# Sus scrofa Prolylcarboxypeptidase (PRCP)

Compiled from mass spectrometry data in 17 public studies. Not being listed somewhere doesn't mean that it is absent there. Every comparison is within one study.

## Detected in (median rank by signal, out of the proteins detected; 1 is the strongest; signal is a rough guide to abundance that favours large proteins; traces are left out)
sperm | rank 300 of 1700 (1 study)
sperm | rank 490 of 1800 (1 study)
lung | rank 1100 of 6100 (1 study)
kidney | rank 1100 of 3300 (1 study)
liver | rank 1500 of 5600 (1 study)
pancreas | rank 1600 of 6500 (2 studies, 1500 to 1800)
lung upper lobe | rank 1100 of 2900 (1 study)
lung lower lobe | rank 1200 of 3200 (1 study)
lung | rank 1500 of 4600 (1 study)
granulosa cells | rank 1700 of 3700 (2 studies, 1100 to 2200)
jejunum | rank 1900 of 3500 (1 study)
right atrium | rank 2400 of 5200 (1 study)
peripheral blood mononuclear cells | rank 1800 of 2800 (1 study)
pancreatic ductal organoids | rank 3200 of 8300 (1 study)
left atrium | rank 2600 of 5200 (1 study)
caudate nucleus | rank 2600 of 5100 (1 study)
cecum | rank 2200 of 3500 (1 study)
cerebral cortex | rank 2600 of 4600 (1 study)
proximal colon | rank 2300 of 3500 (1 study)
left ventricle | rank 2700 of 5000 (1 study)
right ventricle | rank 2900 of 5000 (1 study)

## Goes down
6 months vs 0 months old, large-body Lijiang pigs [longissimus dorsi muscle of large-body Lijiang pigs]: 1.5x (n=3)